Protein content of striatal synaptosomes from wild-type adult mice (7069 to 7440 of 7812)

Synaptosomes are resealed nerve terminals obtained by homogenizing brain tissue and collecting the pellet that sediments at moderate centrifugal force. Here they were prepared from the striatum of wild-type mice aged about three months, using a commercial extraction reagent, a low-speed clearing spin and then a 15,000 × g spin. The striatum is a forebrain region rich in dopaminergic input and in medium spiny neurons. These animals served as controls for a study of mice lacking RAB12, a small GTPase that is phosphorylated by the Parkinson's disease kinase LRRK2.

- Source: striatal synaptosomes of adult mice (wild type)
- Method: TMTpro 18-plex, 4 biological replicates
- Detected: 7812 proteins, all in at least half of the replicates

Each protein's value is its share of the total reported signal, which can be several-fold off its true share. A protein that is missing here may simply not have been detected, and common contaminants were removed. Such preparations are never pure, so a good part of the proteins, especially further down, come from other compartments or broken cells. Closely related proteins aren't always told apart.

gene name,protein,abundance (ppm),known location
Cep68,Centrosomal protein of 68 kDa,2.2,cytoplasm and cytoskeleton
Kcnj6,G protein-activated inward rectifier potassium channel 2,2.2,membrane
Cplx4,Complexin-4,2.2,synapse and cell membrane
Prpf31,U4/U6 small nuclear ribonucleoprotein Prp31,2.2,nucleus and cajal body
Pex2,Peroxisome biogenesis factor 2,2.2,peroxisome
Aph1b,Gamma-secretase subunit APH-1B,2.2,membrane
Smarcd1,SWI/SNF-related matrix-associated actin-dependent regulator of chromatin subfamily D member 1,2.2,nucleus
Bcl7a,B-cell CLL/lymphoma 7 protein family member A,2.2,
Polr2c,DNA-directed RNA polymerase II subunit RPB3,2.2,nucleus
Rc3h1,Roquin-1,2.2,cytoplasm and p-body
Reep6,Receptor expression-enhancing protein 6,2.2,endoplasmic reticulum and cytoplasmic vesicle
Dcaf1,DDB1- and CUL4-associated factor 1,2.2,cytoplasm and nucleus
Rybp,RING1 and YY1-binding protein,2.2,nucleus and cytoplasm
Sugp2,SURP and G-patch domain-containing protein 2,2.2,nucleus
Zdhhc9,Palmitoyltransferase ZDHHC9,2.2,endoplasmic reticulum and Golgi
Ift81,Intraflagellar transport protein 81 homolog,2.2,cell projection and cilium
Tor2a,Torsin-2A,2.2,endoplasmic reticulum
Ccser2,Serine-rich coiled-coil domain-containing protein 2,2.2,cytoplasm and cytoskeleton
Mx1,Interferon-induced GTP-binding protein Mx1,2.2,cytoplasm and nucleus
Gatc,"Glutamyl-tRNA(Gln) amidotransferase subunit C, mitochondrial",2.2,mitochondrion
Wdr12,Ribosome biogenesis protein WDR12,2.2,nucleus and nucleolus
Armcx1,Armadillo repeat-containing X-linked protein 1,2.2,mitochondrion
Fem1aa,Protein fem-1 homolog A-A,2.2,mitochondrion and cytoplasm
Fam98c,"Family with sequence similarity 98, member C",2.2,
Nup43,Nucleoporin Nup43,2.2,chromosome and centromere
Rai1,Retinoic acid-induced protein 1,2.2,cytoplasm and nucleus
Zng1,Zinc-regulated GTPase metalloprotein activator 1,2.2,nucleus
Kank3,KN motif and ankyrin repeat domain-containing protein 3,2.2,
Sugp1,SURP and G-patch domain-containing protein 1,2.2,nucleus
Lrrc75a,Leucine-rich repeat-containing protein 75A,2.2,
Prorp,Mitochondrial ribonuclease P catalytic subunit,2.2,mitochondrion
Qprt,Nicotinate-nucleotide pyrophosphorylase [carboxylating],2.2,
Srek1,Splicing regulatory glutamine/lysine-rich protein 1,2.2,nucleus
Rad21,Double-strand-break repair protein rad21 homolog,2.2,nucleus and chromosome
Dcp1a,mRNA-decapping enzyme 1A,2.2,cytoplasm and p-body
Phlpp2,PH domain leucine-rich repeat-containing protein phosphatase 2,2.2,cytoplasm and membrane
Shpk,Sedoheptulokinase,2.2,cytoplasm
Serpinb9,Leukocyte elastase inhibitor,2.2,
Znf638,Zinc finger protein 638,2.2,nucleus
Urgcp,Up-regulator of cell proliferation,2.2,cytoplasm and nucleus
Fam50a,Protein FAM50A,2.2,nucleus
Adra1a,Alpha-1A adrenergic receptor,2.2,nucleus and cell membrane
Tbc1d2b,TBC1 domain family member 2B,2.2,early endosome
Mdm1,Nuclear protein MDM1,2.2,nucleus and cytoplasm
Elac1,Zinc phosphodiesterase ELAC protein 1,2.2,cytoplasm and cytosol
Ggh,Gamma-glutamyl hydrolase,2.2,secreted and extracellular space
Fuca2,Plasma alpha-L-fucosidase,2.2,secreted
Ddx23,RNA helicase,2.2,
Fbln5,Fibulin-5,2.2,secreted and extracellular space
Dlg5,Disks large homolog 5,2.2,cell junction and cell membrane
Rgl1,Ral guanine nucleotide dissociation stimulator-like 1,2.2,
Cpsf1,Cleavage and polyadenylation specificity factor subunit 1,2.2,nucleus and nucleoplasm
Bcl2l2,Bcl-2-like protein 2,2.2,mitochondrion
Setd1a,Histone-lysine N-methyltransferase SETD1A,2.2,nucleus and chromosome
Kcnk10,TREK-2 two-pore-domain K+ channel,2.2,
Xylb,Xylulose kinase,2.2,
Prpf38b,Pre-mRNA-splicing factor 38B,2.2,nucleus
Ptgr1,Prostaglandin reductase 1,2.2,cytoplasm
St7,Suppressor of tumorigenicity 7 protein,2.2,
Epha10,Ephrin type-A receptor 10,2.2,cell membrane
Wdfy2,WD repeat and FYVE domain-containing protein 2,2.2,endosome and early endosome
Dcbld2,"Discoidin, CUB and LCCL domain-containing protein 2",2.2,membrane
Dscam,Cell adhesion molecule DSCAM,2.2,cell membrane and cell projection
Gtf3c1,General transcription factor 3C polypeptide 1,2.2,nucleus
Ypel5,Protein yippee-like 5,2.2,nucleus and cytoplasm
Ankrd13c,Ankyrin repeat domain-containing protein 13C,2.2,endoplasmic reticulum
Tle5,TLE family member 5,2.2,nucleus
Cstf1,Cleavage stimulation factor subunit 1,2.2,nucleus
Pdcd2,Programmed cell death protein 2,2.2,nucleus
Prkg1,cGMP-dependent protein kinase 1,2.2,cytoplasm
Lonp2,"Lon protease homolog 2, peroxisomal",2.1,peroxisome
Khdc4,KH homology domain-containing protein 4,2.1,nucleus and cytoplasm
Msh2,DNA mismatch repair protein Msh2,2.1,nucleus and chromosome
Pan3,PAN2-PAN3 deadenylation complex subunit Pan3,2.1,cytoplasm and p-body
Ogfod1,Prolyl 3-hydroxylase OGFOD1,2.1,cytoplasm and nucleus
Nup153,Nuclear pore complex protein Nup153,2.1,nucleus and nuclear pore complex
Fadd,FAS-associated death domain protein,2.1,cytoplasm
Sox9,Transcription factor SOX-9,2.1,nucleus
Otub2,Ubiquitin thioesterase OTUB2,2.1,
Sgsh,Heparan N-sulfatase,2.1,
Kcnj12,ATP-sensitive inward rectifier potassium channel 12,2.1,membrane and cell membrane
Ddx21,Nucleolar RNA helicase 2,2.1,nucleus and nucleolus
Itga1,Integrin alpha-1,2.1,membrane
Ncor1,Nuclear receptor corepressor 1,2.1,nucleus
Abca17,ATP-binding cassette sub-family A member 17,2.1,endoplasmic reticulum and cytoplasm
Cyb5d2,Neuferricin,2.1,secreted
Pdlim3,PDZ and LIM domain protein 3,2.1,cytoplasm and myofibril
Kat8,Histone acetyltransferase KAT8,2.1,nucleus and chromosome
Trir,Telomerase RNA component interacting RNase,2.1,
Wdsub1,"WD repeat, SAM and U-box domain-containing protein 1",2.1,
Rusc2,AP-4 complex accessory subunit RUSC2,2.1,cytoplasm and cytosol
Prpf4,U4/U6 small nuclear ribonucleoprotein Prp4,2.1,nucleus
Upp1,Uridine phosphorylase 1,2.1,
Cdk13,Cyclin-dependent kinase 13,2.1,nucleus
Cstf3,Cleavage stimulation factor subunit 3,2.1,nucleus
Sirt4,"NAD-dependent protein lipoamidase sirtuin-4, mitochondrial",2.1,mitochondrion
Golt1b,Vesicle transport protein GOT1B,2.1,Golgi
Bud31,Protein BUD31 homolog,2.1,nucleus
Fbln1,Fibulin-1,2.1,secreted and extracellular space
Klhl2,Kelch-like protein 2,2.1,cytoplasm and cytoskeleton
Paat,ATPase PAAT,2.1,cytoplasm and mitochondrion
Gpalpp1,GPALPP motifs-containing protein 1,2.1,
Dr1,Protein Dr1,2.1,nucleus
Mettl3,N(6)-adenosine-methyltransferase catalytic subunit METTL3,2.1,nucleus and cytoplasm
Tmem266,Transmembrane protein 266,2.1,cell projection and dendrite
Yeats4,YEATS domain-containing protein 4,2.1,nucleus
Zfp638,RRM domain-containing protein,2.1,
Eif2ak1,Eukaryotic translation initiation factor 2-alpha kinase 1,2.1,cytoplasm
Prp4k,Serine/threonine-protein kinase PRP4 homolog,2.1,nucleus and chromosome
Rel,Proto-oncogene c-Rel,2.1,nucleus
Alkbh7,"Alpha-ketoglutarate-dependent dioxygenase alkB homolog 7, mitochondrial",2.1,mitochondrion
Ptpro,Receptor-type tyrosine-protein phosphatase O,2.1,membrane
Tapbpl,Tapasin-related protein,2.1,cell membrane and endoplasmic reticulum
Aif1,Allograft inflammatory factor 1,2.1,cytoplasm and cytoskeleton
Tmem104,Transmembrane protein 104,2.1,membrane
Nxf1,Nuclear RNA export factor 1,2.1,nucleus and nucleoplasm
Gulp1,PTB domain-containing engulfment adapter protein 1,2.1,cytoplasm
Zmat4,Zinc finger matrin-type protein 4,2.1,nucleus
Itm2a,Integral membrane protein 2A,2.1,membrane
Sf3b5,Splicing factor 3B subunit 5,2.1,nucleus
Mid2,Probable E3 ubiquitin-protein ligase MID2,2.1,cytoplasm and cytoskeleton
Nudt14,Uridine diphosphate glucose pyrophosphatase NUDT14,2.1,cytoplasm
Dkk3,Dickkopf-related protein 3,2.1,secreted
Mief2,Mitochondrial dynamics protein MID49,2.1,mitochondrion
Rcbtb2,RCC1 and BTB domain-containing protein 2,2.1,cytoplasmic vesicle and secretory vesicle
Bdh2,Dehydrogenase/reductase SDR family member 6,2.1,cytoplasm
Scaf8,SR-related and CTD-associated factor 8,2.1,nucleus
Stat2,Signal transducer and activator of transcription 2,2.1,cytoplasm and nucleus
Ankrd40,Ankyrin repeat domain-containing protein 40,2.1,
Mex3b,RNA-binding protein MEX3B,2,cytoplasm and nucleus
Npy5r,Neuropeptide Y receptor type 5,2,cell membrane
Timm10b,Mitochondrial import inner membrane translocase subunit Tim10 B,2,mitochondrion
Ogfod2,2-oxoglutarate and iron-dependent oxygenase domain-containing protein 2,2,
Senp7,Sentrin-specific protease 7,2,cytoplasm
Ntpcr,Cancer-related nucleoside-triphosphatase homolog,2,
Crebbp,Histone lysine acetyltransferase CREBBP,2,cytoplasm and nucleus
Rab36,Ras-related protein Rab-36,2,Golgi
Slc7a6,Y+L amino acid transporter 2,2,cell membrane
Gpr34,Probable G-protein coupled receptor 34,2,cell membrane
Ap5s1,AP-5 complex subunit sigma-1,2,
Cdkn1b,Cyclin-dependent kinase inhibitor 1B,2,nucleus and cytoplasm
Mbd3,Methyl-CpG-binding domain protein 3,2,nucleus and chromosome
Ascc2,Activating signal cointegrator 1 complex subunit 2,2,nucleus
Calcrl,Calcitonin gene-related peptide type 1 receptor,2,cell membrane
uc011ypq.1,,2,
Mybbp1a,Myb-binding protein 1A,2,nucleus and nucleolus
Cwc27,Spliceosome-associated protein CWC27 homolog,2,nucleus
Fam8a1,"Family with sequence similarity 8, member A1",2,
Stard5,StAR-related lipid transfer protein 5,2,
Man2a1,Alpha-mannosidase 2,2,Golgi
Aaas,Aladin,2,nucleus and nuclear pore complex
Lrch3,DISP complex protein LRCH3,2,
Esp12,Exocrine gland-secreting peptide 12,2,
Q9CYS6,Uncharacterized protein C2orf72 homolog,2,
Gucy2e,Retinal guanylyl cyclase 1,2,photoreceptor outer segment membrane and endoplasmic reticulum
Tnfaip8,Tumor necrosis factor alpha-induced protein 8,2,cytoplasm
Spryd3,SPRY domain-containing 3,2,
Cdk11b,Cyclin-dependent kinase 11B,2,
Mapkapk2,MAP kinase-activated protein kinase 2,2,cytoplasm and nucleus
Saal1,Protein SAAL1,2,nucleus
Fn1,Fibronectin,2,
Ppil4,Peptidyl-prolyl cis-trans isomerase-like 4,2,nucleus
Ints7,Integrator complex subunit 7,2,nucleus and chromosome
Actr8,Actin-related protein 8,2,nucleus and chromosome
Tex10,Testis-expressed protein 10,2,nucleus and nucleolus
Cdc34,Ubiquitin-conjugating enzyme E2 R1,2,cytoplasm and nucleus
Scara3,Scavenger receptor class A member 3,2,endoplasmic reticulum and Golgi
Dph6,Diphthine--ammonia ligase,2,
Adnp,Activity-dependent neuroprotector homeobox protein,2,nucleus and chromosome
Camk1g,Calcium/calmodulin-dependent protein kinase type 1G,2,cytoplasm and Golgi
Fdft1,Squalene synthase,2,endoplasmic reticulum
Mettl14,N(6)-adenosine-methyltransferase non-catalytic subunit METTL14,2,nucleus
Trmt6,tRNA (adenine(58)-N(1))-methyltransferase non-catalytic subunit TRM6,2,nucleus
Rngtt,mRNA-capping enzyme,2,nucleus
Arnt2,Aryl hydrocarbon receptor nuclear translocator 2,2,nucleus
Fam174a,Membrane protein FAM174A,2,membrane
Dnajc24,DnaJ homolog subfamily C member 24,2,cytoplasm and cytoskeleton
Bcas2,Pre-mRNA-splicing factor SPF27,2,nucleus and nucleolus
Toe1,Target of EGR1 protein 1,2,nucleus and nucleolus
Ercc4,DNA repair endonuclease XPF,2,nucleus and chromosome
Arg2,"Arginase-2, mitochondrial",2,mitochondrion
Gpat3,Glycerol-3-phosphate acyltransferase 3,2,endoplasmic reticulum
Mfsd5,Molybdate-anion transporter,2,cell membrane
Rtn2,Reticulon-2,2,endoplasmic reticulum and sarcoplasmic reticulum membrane
Cfap20,Cilia- and flagella-associated protein 20,2,nucleus and cytoplasm
Tgs1,Trimethylguanosine synthase,2,cytoplasm and nucleus
Mtrf1,"Peptide chain release factor 1, mitochondrial",2,mitochondrion
Sod3,Extracellular superoxide dismutase [Cu-Zn],1.9,secreted and extracellular space
Tbc1d20,TBC1 domain family member 20,1.9,membrane
Larp7,La-related protein 7,1.9,nucleus and nucleoplasm
Dusp26,Dual specificity protein phosphatase 26,1.9,cytoplasm and nucleus
Ercc1,DNA excision repair protein ERCC-1,1.9,nucleus
Q922M7,Ashwin,1.9,nucleus
Sp3,Transcription factor Sp3,1.9,nucleus and pml body
Ppfibp1,Liprin-beta-1,1.9,cytoplasm and cell cortex
Kat7,Histone acetyltransferase KAT7,1.9,nucleus and chromosome
Tbc1d12,TBC1 domain family member 12,1.9,endosome
Zdhhc13,Palmitoyltransferase ZDHHC13,1.9,Golgi and cytoplasmic vesicle membrane
Usp6nl,USP6 N-terminal-like protein,1.9,Golgi and cytoplasmic vesicle
Lsp1,Lymphocyte-specific protein 1,1.9,cell membrane
Ptpru,Receptor-type tyrosine-protein phosphatase U,1.9,cell junction and cell membrane
Abhd17c,Alpha/beta hydrolase domain-containing protein 17C,1.9,recycling endosome membrane and cell projection
Las1l,Ribosomal biogenesis protein LAS1L,1.9,nucleus and nucleolus
Mef2a,Myocyte-specific enhancer factor 2A,1.9,nucleus
Kctd1,BTB/POZ domain-containing protein KCTD1,1.9,nucleus
Creb1,Cyclic AMP-responsive element-binding protein 1,1.9,nucleus
Ihh,Indian hedgehog protein,1.9,cell membrane and endoplasmic reticulum
Mapk14,Mitogen-activated protein kinase 14,1.9,cytoplasm and nucleus
Erbb3,Receptor tyrosine-protein kinase erbB-3,1.9,membrane
Mid1,E3 ubiquitin-protein ligase Midline-1,1.9,cytoplasm and cytoskeleton
P4htm,Transmembrane prolyl 4-hydroxylase,1.9,endoplasmic reticulum
Foxg1,Forkhead box protein G1,1.9,nucleus
Adra1b,Alpha-1B adrenergic receptor,1.9,nucleus and cell membrane
Rbm27,RNA-binding protein 27,1.9,cytoplasm and nucleus
Foxj3,Forkhead box protein J3,1.9,nucleus
Tcf20,Transcription factor 20,1.9,nucleus
Cdc73,Parafibromin,1.9,nucleus
Nudt16l1,Tudor-interacting repair regulator protein,1.9,nucleus
Fgd1,"FYVE, RhoGEF and PH domain-containing protein 1",1.9,cytoplasm and cell projection
Hmg20a,High mobility group protein 20A,1.9,nucleus
Gdpd2,Glycerophosphoinositol inositolphosphodiesterase GDPD2,1.9,cell membrane and cytoplasm
Carmil3,"Capping protein, Arp2/3 and myosin-I linker protein 3",1.9,cytoplasm and cell membrane
Cic,Protein capicua homolog,1.9,nucleus
Csrp2,Cysteine and glycine-rich protein 2,1.9,nucleus
Tox2,TOX high mobility group box family member 2,1.9,
Chchd7,Coiled-coil-helix-coiled-coil-helix domain-containing protein 7,1.9,mitochondrion
Vcpkmt,Protein N-lysine methyltransferase METTL21D,1.9,cytoplasm
Yy1,Transcriptional repressor protein YY1,1.9,nucleus and cytoplasm
Gmeb1,Glucocorticoid modulatory element-binding protein 1,1.9,nucleus and cytoplasm
Capn10,Calpain-10,1.9,
Brd3,Bromodomain-containing protein 3,1.9,nucleus and chromosome
Htatip2,Protein HTATIP2,1.9,cytoplasm
Lztr1,Leucine-zipper-like transcriptional regulator 1,1.9,endomembrane system and recycling endosome
Mcmbp,Mini-chromosome maintenance complex-binding protein,1.9,nucleus
Tmem59l,Transmembrane protein 59-like,1.9,Golgi
H2-D1,"H-2 class I histocompatibility antigen, D-B alpha chain",1.9,membrane
Cd36,Platelet glycoprotein 4,1.9,cell membrane and apical cell membrane
Polr3d,DNA-directed RNA polymerase III subunit RPC4,1.9,nucleus
Ift57,Intraflagellar transport protein 57 homolog,1.9,cell projection and cilium
Rprd2,Regulation of nuclear pre-mRNA domain-containing protein 2,1.9,
Cstpp1,Centriolar satellite-associated tubulin polyglutamylase complex regulator 1,1.9,cytoplasm and cytoskeleton
Mxra8,Matrix remodeling-associated protein 8,1.9,cell membrane and cell junction
Jpt1,Jupiter microtubule associated homolog 1,1.9,nucleus and cytoplasm
Bfar,Bifunctional apoptosis regulator,1.9,endoplasmic reticulum
Mbd2,Methyl-CpG-binding domain protein 2,1.9,nucleus and chromosome
Igtp,Immunity-related GTPase family M protein 3,1.9,endoplasmic reticulum and cytoplasmic vesicle membrane
B4galt3,"Beta-1,4-galactosyltransferase 3",1.9,Golgi
Nbeal1,Neurobeachin-like 1,1.9,
Slc35e1,Solute carrier family 35 member E1,1.9,membrane
Nup50,Nuclear pore complex protein Nup50,1.9,nucleus and nuclear pore complex
Smndc1,Survival of motor neuron-related-splicing factor 30,1.8,nucleus and cajal body
Rrp12,RRP12-like protein,1.8,nucleus and nucleolus
Shroom1,Protein Shroom1,1.8,cytoplasm and cytoskeleton
Gmeb2,Glucocorticoid modulatory element-binding protein 2,1.8,nucleus and cytoplasm
Rad51,DNA repair protein RAD51 homolog 1,1.8,nucleus and cytoplasm
Traf7,E3 ubiquitin-protein ligase TRAF7,1.8,cytoplasmic vesicle and cytoplasm
Engase,Cytosolic endo-beta-N-acetylglucosaminidase,1.8,cytoplasm and cytosol
Sec24d,"Sec24-related gene family, member D (S. cerevisiae)",1.8,
Siae,Sialate O-acetylesterase,1.8,lysosome and cytoplasm
Rcc1,Regulator of chromosome condensation,1.8,nucleus and chromosome
Rpusd3,Mitochondrial mRNA pseudouridine synthase Rpusd3,1.8,mitochondrion
Lhfpl2,LHFPL tetraspan subfamily member 2 protein,1.8,membrane
Galm,Galactose mutarotase,1.8,cytoplasm
Fam151b,Protein FAM151B,1.8,
Isy1,Pre-mRNA-splicing factor ISY1 homolog,1.8,nucleus
Tlcd3b,Ceramide synthase,1.8,Golgi and endoplasmic reticulum
Il16,Pro-interleukin-16,1.8,secreted and cytoplasm
Paf1,RNA polymerase II-associated factor 1 homolog,1.8,nucleus
Tbr1,T-box brain protein 1,1.8,nucleus
Gskip,GSK3B-interacting protein,1.8,cytoplasm and nucleus
Mlip,Muscular LMNA-interacting protein,1.8,nucleus and pml body
Dph5,Diphthine methyl ester synthase,1.8,
Slu7,Pre-mRNA-splicing factor SLU7,1.8,nucleus and cytoplasm
Ces1b,Carboxylic ester hydrolase,1.8,
Kdm6a,Lysine-specific demethylase 6A,1.8,nucleus
Edem3,ER degradation-enhancing alpha-mannosidase-like protein 3,1.8,endoplasmic reticulum
Tbc1d1,TBC1 domain family member 1,1.8,nucleus
Baz1b,Tyrosine-protein kinase BAZ1B,1.8,nucleus
Zfyve16,Zinc finger FYVE domain-containing protein 16,1.8,cytoplasm and early endosome membrane
Galnt9,Polypeptide N-acetylgalactosaminyltransferase,1.8,
Nfyc,Nuclear transcription factor Y subunit gamma,1.8,nucleus
Lama4,Laminin subunit alpha-4,1.8,secreted and extracellular space
Xkr7,XK-related protein 7,1.8,cell membrane
Ppp1r3d,"Protein phosphatase 1, regulatory subunit 3D",1.8,
Iws1,Protein IWS1 homolog,1.8,nucleus
Klhl36,Kelch-like protein 36,1.8,
Mrps18c,Small ribosomal subunit protein bS18m,1.8,mitochondrion
Ep400,E1A-binding protein p400,1.8,nucleus
Mchr1,Melanin-concentrating hormone receptor 1,1.8,cell membrane
D2hgdh,"D-2-hydroxyglutarate dehydrogenase, mitochondrial",1.8,mitochondrion
Secisbp2l,Selenocysteine insertion sequence-binding protein 2-like,1.8,
Lgals8,Galectin-8,1.8,cytoplasmic vesicle and cytoplasm
Rrp1,Ribosomal RNA processing protein 1 homolog A,1.8,nucleus and nucleolus
Dclk3,Serine/threonine-protein kinase DCLK3,1.8,cytoplasm and nucleus
Adarb1,Double-stranded RNA-specific editase 1,1.8,nucleus and nucleolus
Klhl4,Kelch-like 4,1.8,
Nrg2,"Pro-neuregulin-2, membrane-bound isoform",1.8,cell membrane and secreted
Kpna2,Importin subunit alpha-1,1.8,cytoplasm and nucleus
Zc3h14,Zinc finger CCCH domain-containing protein 14,1.8,nucleus
Jag1,Protein jagged-1,1.8,membrane and cell membrane
Fbxo4,F-box only protein 4,1.8,cytoplasm
Ap4m1,AP-4 complex subunit mu-1,1.8,Golgi and early endosome
Zmynd8,Protein kinase C binding protein 1,1.8,
Smarcd3,SWI/SNF-related matrix-associated actin-dependent regulator of chromatin subfamily D member 3,1.8,nucleus
Vstm2b,V-set and transmembrane domain-containing protein 2B,1.8,membrane
Limd1,LIM domain-containing protein 1,1.8,cytoplasm and nucleus
Thoc5,THO complex subunit 5 homolog,1.8,nucleus and cytoplasm
Ccdc141,Coiled-coil domain-containing protein 141,1.8,cytoplasm and cytoskeleton
Prpf40b,Pre-mRNA-processing factor 40 homolog B,1.8,nucleus
Card19,Caspase recruitment domain-containing protein 19,1.8,endoplasmic reticulum and mitochondrion
Thoc2,THO complex subunit 2,1.8,nucleus and cytoplasm
Shc2,SHC-transforming protein 2,1.8,
Cbfb,Core-binding factor subunit beta,1.8,nucleus
Ddx18,ATP-dependent RNA helicase DDX18,1.8,nucleus and nucleolus
Cfap74,Cilia- and flagella-associated protein 74,1.8,cytoplasm and cytoskeleton
Prr18,Proline-rich protein 18,1.8,
Cdk9,Cyclin-dependent kinase 9,1.8,nucleus and cytoplasm
Cplx3,Complexin-3,1.8,synapse and cell membrane
Uri1,Unconventional prefoldin RPB5 interactor,1.8,nucleus and cytoplasm
Surf6,Surfeit locus protein 6,1.7,nucleus and nucleoplasm
Rcor2,REST corepressor 2,1.7,nucleus
Rasip1,Ras-interacting protein 1,1.7,cytoplasm and perinuclear region
Rab37,Ras-related protein Rab-37,1.7,
Ddx41,Probable ATP-dependent RNA helicase DDX41,1.7,nucleus and cytoplasm
Rrm1,Ribonucleoside-diphosphate reductase large subunit,1.7,cytoplasm
Sema3e,Semaphorin-3E,1.7,secreted
Trim33,E3 ubiquitin-protein ligase TRIM33,1.7,nucleus
Erf,ETS domain-containing transcription factor ERF,1.7,nucleus
Kctd6,BTB/POZ domain-containing protein KCTD6,1.7,cytoplasm and myofibril
Lpl,Lipoprotein lipase,1.7,cell membrane and secreted
Kct2,Keratinocyte-associated transmembrane protein 2,1.7,membrane
Fyb1,FYN-binding protein 1,1.7,cytoplasm and nucleus
Sin3a,Paired amphipathic helix protein Sin3a,1.7,nucleus and nucleolus
Cacul1,CDK2-associated and cullin domain-containing protein 1,1.7,
Mgat1,"Alpha-1,3-mannosyl-glycoprotein 2-beta-N-acetylglucosaminyltransferase",1.7,Golgi and cytoplasm
Unc5d,Netrin receptor UNC5D,1.7,cell membrane
Sulf2,Extracellular sulfatase Sulf-2,1.7,endoplasmic reticulum and Golgi
Synm,Synemin,1.7,cytoplasm and cytoskeleton
Ppp4r3a,Serine/threonine-protein phosphatase 4 regulatory subunit 3A,1.7,cytoplasm and cytoskeleton
Abcc5,ATP-binding cassette sub-family C member 5,1.7,basolateral cell membrane and Golgi
Bid,BH3-interacting domain death agonist,1.7,cytoplasm and mitochondrion
Phip,PH-interacting protein,1.7,nucleus
Hexd,Hexosaminidase D,1.7,cytoplasm and nucleus
Nell1,Protein kinase C-binding protein NELL1,1.7,cytoplasm and nucleus
Rsl1d1,Ribosomal L1 domain-containing protein 1,1.7,nucleus and nucleolus
Mcl1,Induced myeloid leukemia cell differentiation protein Mcl-1 homolog,1.7,membrane and cytoplasm
Kcnj5,G protein-activated inward rectifier potassium channel 4,1.7,membrane
Kbtbd4,Kelch repeat and BTB domain-containing protein 4,1.7,
Notch2,Neurogenic locus notch homolog protein 2,1.7,cell membrane and nucleus
Dhx35,DEAH (Asp-Glu-Ala-His) box polypeptide 35,1.7,
Pqbp1,Polyglutamine-binding protein 1,1.7,nucleus and cytoplasmic granule
Prcc,Papillary Renal Cell carcinoma (Translocation-associated),1.7,
Acvrl1,Activin receptor type-1-like,1.7,cell membrane
Chsy1,Chondroitin sulfate synthase 1,1.7,Golgi and secreted
Smco3,Single-pass membrane and coiled-coil domain-containing protein 3,1.7,membrane
Traf2,TNF receptor-associated factor 2,1.7,cytoplasm
Creg2,Protein CREG2,1.7,secreted
Rbbp5,Retinoblastoma-binding protein 5,1.7,nucleus
Dbr1,Lariat debranching enzyme,1.7,nucleus
Pnkp,Bifunctional polynucleotide phosphatase/kinase,1.7,nucleus
Naa38,"N-alpha-acetyltransferase 38, NatC auxiliary subunit",1.7,cytoplasm and nucleus
Gnl3l,Guanine nucleotide-binding protein-like 3-like protein,1.7,nucleus and nucleolus
Sh3yl1,SH3 domain-containing YSC84-like protein 1,1.7,
Abtb2,Ankyrin repeat and BTB/POZ domain-containing protein 2,1.7,
Phf6,PHD finger protein 6,1.7,nucleus and nucleolus
Mid1ip1,Mid1-interacting protein 1,1.7,nucleus and cytoplasm
Q61540,Gag protein,1.7,
R3hcc1,R3H and coiled-coil domain-containing protein 1,1.7,
Tmsb15b1,Thymosin beta,1.7,
Nbr1,Next to BRCA1 gene 1 protein,1.7,cytoplasm and cytoplasmic vesicle
Mcub,"Calcium uniporter regulatory subunit MCUb, mitochondrial",1.7,mitochondrion
Ugcg,Ceramide glucosyltransferase,1.7,Golgi